Title: Apolipoprotein A-II (APOA2) in Macaca mulatta

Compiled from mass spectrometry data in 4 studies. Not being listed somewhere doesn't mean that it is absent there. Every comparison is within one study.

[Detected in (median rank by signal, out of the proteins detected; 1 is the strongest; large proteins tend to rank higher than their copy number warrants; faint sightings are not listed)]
- cerebrospinal fluid [no. 43 of 750 (1 study)]
- femoral vein [no. 110 of 3300 (1 study)]
- ovary [no. 150 of 4400 (1 study)]
- femoral artery [no. 150 of 3500 (1 study)]
- carotid artery [no. 180 of 4500 (1 study)]
- uterus [no. 200 of 4800 (1 study)]
- facial skin [no. 190 of 3400 (1 study)]
- adrenal gland [no. 290 of 7100 (1 study)]
- fallopian tube [no. 360 of 6400 (1 study)]
- aqueous humor [no. 62 of 170 (1 study)]
- ileocecum [no. 360 of 5300 (1 study)]
- heart [no. 290 of 3300 (1 study)]
- lung [no. 430 of 6200 (1 study)]
- thyroid gland [no. 420 of 5000 (1 study)]
- cecum [no. 480 of 6500 (1 study)]
- pituitary gland [no. 570 of 7200 (1 study)]
- thymus [no. 580 of 6800 (1 study)]
- spleen [no. 600 of 6400 (1 study)]
- duodenum [no. 610 of 5900 (1 study)]
- kidney [no. 630 of 5900 (1 study)]
- aortic arch [no. 590 of 4800 (1 study)]
- stomach [no. 730 of 6600 (1 study)]
- liver [no. 680 of 4900 (1 study)]
- pancreas [no. 810 of 5300 (1 study)]
- skin of back [no. 940 of 5300 (1 study)]
- skeletal muscle [no. 880 of 2000 (1 study)]
- frontal pole [no. 1500 of 6000 (1 study)]
- hypothalamus [no. 2100 of 6100 (1 study)]
- supramarginal gyrus [no. 2200 of 6200 (1 study)]
- superior temporal gyrus [no. 2400 of 6000 (1 study)]
- hippocampus [no. 2500 of 5800 (1 study)]

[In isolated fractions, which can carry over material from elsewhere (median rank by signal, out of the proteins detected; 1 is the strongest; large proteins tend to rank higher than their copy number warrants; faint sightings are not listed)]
- amniotic fluid, depleted of abundant proteins [no. 100 of 1300 (1 study)]

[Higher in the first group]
- gestation day 135 vs day 110 [albumin-depleted amniotic fluid from pregnant rhesus macaques]: 1.5-fold (n=7)
- rejection ongoing vs surviving non-rejected graft [aqueous humor of rhesus macaques with porcine corneal xenografts]: 9.7-fold (n=5)
- graft rejection vs surviving non-rejected graft [aqueous humor of rhesus macaques with porcine corneal xenografts]: 8.2-fold (n=5)